Protein TANC2 isoform X1 (tanc2a) in Danio rerio

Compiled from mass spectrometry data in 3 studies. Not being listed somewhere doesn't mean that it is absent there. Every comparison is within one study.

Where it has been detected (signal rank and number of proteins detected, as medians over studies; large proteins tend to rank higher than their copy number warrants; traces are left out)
atrium	#2500 of 5300 (1 study)
larva	#4000 of 6000 (1 study)
embryo	#5000 of 7700 (1 study)